ARHGAP32, Rho GTPase activating protein 32 in Sus scrofa

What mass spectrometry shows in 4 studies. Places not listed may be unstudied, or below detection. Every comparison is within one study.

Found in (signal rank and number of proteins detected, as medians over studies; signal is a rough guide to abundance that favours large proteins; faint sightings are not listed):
- cerebral cortex — no. 1400 of 4600 (1 study)
- caudate nucleus — no. 2500 of 5100 (1 study)
- pancreatic ductal organoids — no. 4500 of 8300 (1 study)
- pancreas — no. 4300 of 6500 (2 studies, 3900 to 4700)